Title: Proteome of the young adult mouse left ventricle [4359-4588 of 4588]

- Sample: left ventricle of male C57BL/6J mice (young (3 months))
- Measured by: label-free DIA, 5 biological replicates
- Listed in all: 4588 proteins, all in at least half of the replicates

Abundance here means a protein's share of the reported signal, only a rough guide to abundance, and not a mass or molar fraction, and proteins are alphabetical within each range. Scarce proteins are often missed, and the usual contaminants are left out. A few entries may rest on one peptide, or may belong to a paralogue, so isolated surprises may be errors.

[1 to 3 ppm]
Gene name	Protein id	Protein
Adcy5	P84309	Adenylate cyclase type 5
Alg14	Q9D081	UDP-N-acetylglucosamine transferase subunit ALG14
Alkbh7	Q9D6Z0	Alpha-ketoglutarate-dependent dioxygenase alkB homolog 7, mitochondrial
Ass1	P16460	Argininosuccinate synthase
Asxl1	P59598	Polycomb group protein ASXL1
Atxn7l3b	Q3UD01	Ataxin-7-like protein 3B
Aven	Q9D9K3	Cell death regulator Aven
Bop1	P97452	Ribosome biogenesis protein BOP1
Cask	O70589	Peripheral plasma membrane protein CASK
Cd55	Q61475	Complement decay-accelerating factor, GPI-anchored
Celf2	Q9Z0H4	CUGBP Elav-like family member 2
Champ1	Q8K327	Chromosome alignment-maintaining phosphoprotein 1
Cnksr3	Q8BMA3	Connector enhancer of kinase suppressor of ras 3
Coa8	Q9CQW7	Cytochrome c oxidase assembly factor 8
Cux1	P70403	Protein CASP
Dcun1d5	Q9CXV9	DCN1-like protein 5
Dennd5b	A2RSQ0	DENN domain-containing protein 5B
Dtx3l	Q3UIR3	E3 ubiquitin-protein ligase DTX3L
Edc3	Q8K2D3	Enhancer of mRNA-decapping protein 3
Eif2ak2	Q03963	Interferon-induced, double-stranded RNA-activated protein kinase
Eif2b2	Q99LD9	Translation initiation factor eIF2B subunit beta
Elf2	Q9JHC9	ETS-related transcription factor Elf-2
Enpp1	P06802	Ectonucleotide pyrophosphatase/phosphodiesterase family member 1
Epb41l4a	P52963	Band 4.1-like protein 4A
Fam241a	Q9CZL2	Uncharacterized protein FAM241A
Frmd4a	Q8BIE6	FERM domain-containing protein 4A
Fut11	Q8BHC9	GDP-fucose protein O-fucosyltransferase 4
Gipc3	Q8R5M0	PDZ domain-containing protein GIPC3
Golga1	Q9CW79	Golgin subfamily A member 1
Gpr157	Q8C206	G-protein coupled receptor 157
Gulp1	Q8K2A1	PTB domain-containing engulfment adapter protein 1
Heatr5a	Q5PRF0	HEAT repeat-containing protein 5A
Htra1	Q9R118	Serine protease HTRA1
Ica1	P97411	Islet cell autoantigen 1
Irs1	P35569	Insulin receptor substrate 1
Itpr2	Q9Z329	Inositol 1,4,5-trisphosphate-gated calcium channel ITPR2
Lig3	P97386	DNA ligase 3
Maea	Q4VC33	E3 ubiquitin-protein transferase MAEA
Men1	O88559	Menin
Mepce	Q8K3A9	7SK snRNA methylphosphate capping enzyme
Mnat1	P51949	CDK-activating kinase assembly factor MAT1
Msh6	P54276	DNA mismatch repair protein Msh6
mt-Nd2	P03893	NADH-ubiquinone oxidoreductase chain 2
Mtif3	Q9CZD5	Translation initiation factor IF-3, mitochondrial
Nck2	O55033	Cytoplasmic protein NCK2
Nostrin	Q6WKZ7	Nostrin
Osbp2	Q5QNQ6	Oxysterol-binding protein 2
Paox	Q8C0L6	Peroxisomal N(1)-acetyl-spermine/spermidine oxidase
Papola	Q61183	Poly(A) polymerase alpha
Pard3	Q99NH2	Partitioning defective 3 homolog
Parp14	Q2EMV9	Protein mono-ADP-ribosyltransferase PARP14
Pde8a	O88502	High affinity cAMP-specific and IBMX-insensitive 3',5'-cyclic phosphodiesterase 8A
Pfdn2	O70591	Prefoldin subunit 2
Pgap4	Q91YV9	GPI-N-acetylgalactosamine transferase PGAP4
Pip4p1	Q3TWL2	Type 1 phosphatidylinositol 4,5-bisphosphate 4-phosphatase
Pip5k1a	P70182	Phosphatidylinositol 4-phosphate 5-kinase type-1 alpha
Plxna2	P70207	Plexin-A2
Polr2d	Q9D7M8	DNA-directed RNA polymerase II subunit RPB4
Ppm1h	Q3UYC0	Protein phosphatase 1H
Pstpip2	Q99M15	Proline-serine-threonine phosphatase-interacting protein 2
Rangrf	Q9JIB0	Ran guanine nucleotide release factor
Rb1cc1	Q9ESK9	RB1-inducible coiled-coil protein 1
Rell1	Q8K2J7	RELT-like protein 1
Robo4	Q8C310	Roundabout homolog 4
S1pr3	Q9Z0U9	Sphingosine 1-phosphate receptor 3
Sash1	P59808	SAM and SH3 domain-containing protein 1
Sbf2	E9PXF8	Myotubularin-related protein 13
Scamp2	Q9ERN0	Secretory carrier-associated membrane protein 2
Sharpin	Q91WA6	Sharpin
Shroom2	A2ALU4	Protein Shroom2
Slc35b4	Q8CIA5	Nucleotide sugar transporter SLC35B4
Slc3a2	P10852	Amino acid transporter heavy chain SLC3A2
Slc47a1	Q8K0H1	Multidrug and toxin extrusion protein 1
Slc9a7	Q8BLV3	Sodium/hydrogen exchanger 7
Snca	O55042	Alpha-synuclein
St6galnac1	Q9QZ39	Alpha-N-acetylgalactosaminide alpha-2,6-sialyltransferase 1
Stim2	P83093	Stromal interaction molecule 2
Stk3	Q9JI10	Serine/threonine-protein kinase 3
Tbc1d1	Q60949	TBC1 domain family member 1
Th	P24529	Tyrosine 3-monooxygenase
Tjap1	Q9DCD5	Tight junction-associated protein 1
Tma7	Q8K003	Translation machinery-associated protein 7
Tmem53	Q9D0Z3	Transmembrane protein 53
Tor1a	Q9ER39	Torsin-1A
Trio	Q0KL02	Triple functional domain protein
Trmt11	Q9CWH5	tRNA (guanine(10)-N(2))-methyltransferase TRMT11
Tsc1	Q9EP53	Hamartin
Tubgcp2	Q921G8	Gamma-tubulin complex component 2
Usp46	P62069	Ubiquitin carboxyl-terminal hydrolase 46
Wdr11	Q8K1X1	WD repeat-containing protein 11
Wwp1	Q8BZZ3	NEDD4-like E3 ubiquitin-protein ligase WWP1
Zng1	Q8VEH6	Zinc-regulated GTPase metalloprotein activator 1

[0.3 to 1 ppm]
Symbol	Accession	Protein name
Aacs	Q9D2R0	Acetoacetyl-CoA synthetase
Abcd2	Q61285	ATP-binding cassette sub-family D member 2
Abl1	P00520	Tyrosine-protein kinase ABL1
Agap3	Q8VHH5	Arf-GAP with GTPase, ANK repeat and PH domain-containing protein 3
Akap13	E9Q394	A-kinase anchor protein 13
Alg9	Q8VDI9	Alpha-1,2-mannosyltransferase ALG9
Ankrd49	Q8VE42	Ankyrin repeat domain-containing protein 49
Arfrp1	Q8BXL7	ADP-ribosylation factor-related protein 1
Arhgef40	Q3UPH7	Rho guanine nucleotide exchange factor 40
Arhgef5	E9Q7D5	Rho guanine nucleotide exchange factor 5
Atp11b	Q6DFW5	Phospholipid-transporting ATPase IF
Atxn3	Q9CVD2	Ataxin-3
Baiap2	Q8BKX1	BAR/IMD domain-containing adapter protein 2
Birc2	Q62210	Baculoviral IAP repeat-containing protein 2
Blzf1	Q8R2X8	Golgin-45
Brat1	Q8C3R1	Integrator complex assembly factor BRAT1
C4bpa	P08607	C4b-binding protein
C8g	Q8VCG4	Complement component C8 gamma chain
Ccdc186	Q8C9S4	Coiled-coil domain-containing protein 186
Ccdc85c	E9Q6B2	Coiled-coil domain-containing protein 85C
Cdk17	Q8K0D0	Cyclin-dependent kinase 17
Cdk5rap1	Q8BTW8	Mitochondrial tRNA methylthiotransferase CDK5RAP1
Ceacam2	Q925P2	Cell adhesion molecule CEACAM2
Cep41	Q99NF3	Centrosomal protein of 41 kDa
Cep68	Q8C0D9	Centrosomal protein of 68 kDa
Chuk	Q60680	Inhibitor of nuclear factor kappa-B kinase subunit alpha
Clptm1l	Q8BXA5	Lipid scramblase CLPTM1L
Clta	O08585	Clathrin light chain A
Colec11	Q3SXB8	Collectin-11
Cox7b	P56393	Cytochrome c oxidase subunit 7B, mitochondrial
Crip1	P63254	Cysteine-rich protein 1
Crlf3	Q9Z2L7	Cytokine receptor-like factor 3
Ctdspl2	Q8BG15	CTD small phosphatase-like protein 2
Cyfip2	Q5SQX6	Cytoplasmic FMR1-interacting protein 2
Ddx56	Q9D0R4	Probable ATP-dependent RNA helicase DDX56
Dennd1a	Q8K382	DENN domain-containing protein 1A
Dhfr	P00375	Dihydrofolate reductase
Dnmbp	Q6TXD4	Dynamin-binding protein
Dph1	Q5NCQ5	2-(3-amino-3-carboxypropyl)histidine synthase subunit 1
Dpyd	Q8CHR6	Dihydropyrimidine dehydrogenase [NADP(+)]
Dstyk	Q6XUX1	Dual serine/threonine and tyrosine protein kinase
Dvl1	P51141	Segment polarity protein dishevelled homolog DVL-1
Elp5	Q99L85	Elongator complex protein 5
Eml4	Q3UMY5	Echinoderm microtubule-associated protein-like 4
Eny2	Q9JIX0	Transcription and mRNA export factor ENY2
Epb41l1	Q9Z2H5	Band 4.1-like protein 1
Exoc6b	A6H5Z3	Exocyst complex component 6B
Fam3a	Q9D8T0	Protein FAM3A
Gba2	Q69ZF3	Non-lysosomal glucosylceramidase
Gga3	Q8BMI3	ADP-ribosylation factor-binding protein GGA3
Gimap9	G3X987	GTPase IMAP family member 9
Gkap1	Q9JMB0	G kinase-anchoring protein 1
Gnpnat1	Q9JK38	Glucosamine 6-phosphate N-acetyltransferase
Gpat4	Q8K2C8	Glycerol-3-phosphate acyltransferase 4
Gskip	Q8BGR8	GSK3B-interacting protein
Gtf3c5	Q8R2T8	General transcription factor 3C polypeptide 5
Gtpbp3	Q923K4	5-taurinomethyluridine-[tRNA] synthase subunit GTPB3, mitochondrial
Idi1	P58044	Isopentenyl-diphosphate Delta-isomerase 1
Ikbip	Q9DBZ1	Inhibitor of nuclear factor kappa-B kinase-interacting protein
Iws1	Q8C1D8	Protein IWS1 homolog
Krt7	Q9DCV7	Keratin, type II cytoskeletal 7
Lgals3	P16110	Galectin-3
Lpar1	P61793	Lysophosphatidic acid receptor 1
Lrig1	P70193	Leucine-rich repeats and immunoglobulin-like domains protein 1
Ltn1	Q6A009	E3 ubiquitin-protein ligase listerin
Maco1	Q7TQE6	Macoilin
Maf1	Q9D0U6	Repressor of RNA polymerase III transcription MAF1 homolog
Magi3	Q9EQJ9	Membrane-associated guanylate kinase, WW and PDZ domain-containing protein 3
Mau2	Q9D2X5	MAU2 chromatid cohesion factor homolog
Mbd1	Q9Z2E2	Methyl-CpG-binding domain protein 1
Mical2	Q8BML1	[F-actin]-monooxygenase MICAL2
Mrfap1	Q9CQL7	MORF4 family-associated protein 1
Nat10	Q8K224	RNA cytidine acetyltransferase
Neurl4	Q5NCX5	Neuralized-like protein 4
Nol9	Q3TZX8	Polynucleotide 5'-hydroxyl-kinase NOL9
Nr2c2	P49117	Nuclear receptor subfamily 2 group C member 2
Nsmce1	Q9D720	Non-structural maintenance of chromosomes element 1 homolog
Nup188	Q6ZQH8	Nucleoporin NUP188
Nup50	Q9JIH2	Nuclear pore complex protein Nup50
Pard3b	Q9CSB4	Partitioning defective 3 homolog B
Parg	O88622	Poly(ADP-ribose) glycohydrolase
Pdss1	Q33DR2	All trans-polyprenyl-diphosphate synthase PDSS1
Pex3	Q9QXY9	Peroxisomal biogenesis factor 3
Phactr4	Q501J7	Phosphatase and actin regulator 4
Pip5k1c	O70161	Phosphatidylinositol 4-phosphate 5-kinase type-1 gamma
Plekhb2	Q9QZC7	Pleckstrin homology domain-containing family B member 2
Plxdc2	Q9DC11	Plexin domain-containing protein 2
Ptdss1	Q99LH2	Phosphatidylserine synthase 1
Q91WD4	Q91WD4	UPF0415 protein C7orf25 homolog
Q9CYI0	Q9CYI0	Protein Njmu-R1
Rbms2	Q8VC70	RNA-binding motif, single-stranded-interacting protein 2
Rbpj	P31266	Recombining binding protein suppressor of hairless
Reck	Q9Z0J1	Reversion-inducing cysteine-rich protein with Kazal motifs
Rexo2	Q9D8S4	Oligoribonuclease, mitochondrial
Rhbdf2	Q80WQ6	Inactive rhomboid protein 2
Rictor	Q6QI06	Rapamycin-insensitive companion of mTOR
Rpain	Q9CWY9	RPA-interacting protein
Rpp30	O88796	Ribonuclease P protein subunit p30
Rprd1a	Q8VDS4	Regulation of nuclear pre-mRNA domain-containing protein 1A
Septin10	Q8C650	Septin-10
Setd1a	E9PYH6	Histone-lysine N-methyltransferase SETD1A
Sgpl1	Q8R0X7	Sphingosine-1-phosphate lyase 1
She	Q8BSD5	SH2 domain-containing adapter protein E
Skic8	Q9ERF3	Superkiller complex protein 8
Smg1	Q8BKX6	Serine/threonine-protein kinase SMG1
Spns2	Q91VM4	Sphingosine-1-phosphate transporter SPNS2
Stat2	Q9WVL2	Signal transducer and activator of transcription 2
Sv2a	Q9JIS5	Synaptic vesicle glycoprotein 2A
Taf6	Q62311	Transcription initiation factor TFIID subunit 6
Thoc5	Q8BKT7	THO complex subunit 5 homolog
Tmem176b	Q9R1Q6	Transmembrane protein 176B
Tmem9b	Q9JJR8	Transmembrane protein 9B
Tmf1	B9EKI3	TATA element modulatory factor
Tor1aip2	Q8BYU6	Torsin-1A-interacting protein 2
Trim16	Q99PP9	Tripartite motif-containing protein 16
Trim65	Q8BFW4	E3 ubiquitin-protein ligase TRIM65
Tspan14	Q8QZY6	Tetraspanin-14
Ubqln1	Q8R317	Ubiquilin-1
Usp48	Q3V0C5	Ubiquitin carboxyl-terminal hydrolase 48
Vps4b	P46467	Vacuolar protein sorting-associated protein 4B
Wapl	Q65Z40	Wings apart-like protein homolog
Zc2hc1a	Q8BJH1	Zinc finger C2HC domain-containing protein 1A
Zc3h11a	Q6NZF1	Zinc finger CCCH domain-containing protein 11A
Zc3h14	Q8BJ05	Zinc finger CCCH domain-containing protein 14
Zc3h4	Q6ZPZ3	Zinc finger CCCH domain-containing protein 4
Zcchc8	Q9CYA6	Zinc finger CCHC domain-containing protein 8
Zfyve19	Q9DAZ9	Abscission/NoCut checkpoint regulator
Zfyve21	Q8VCM3	Zinc finger FYVE domain-containing protein 21
Zhx3	Q8C0Q2	Zinc fingers and homeoboxes protein 3
Znf330	Q922H9	Zinc finger protein 330

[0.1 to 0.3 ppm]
Gene	Protein id	Description
Aftph	Q80WT5	Aftiphilin
Hbb-y	P02104	Hemoglobin subunit epsilon-Y2
Pdcd11	Q6NS46	Protein RRP5 homolog
Rcor3	Q6PGA0	REST corepressor 3
Sfswap	Q3USH5	Splicing factor, suppressor of white-apricot homolog
St7	Q99M96	Suppressor of tumorigenicity 7 protein
Steep1	Q8VDP2	STING ER exit protein
Znf148	Q61624	Zinc finger protein 148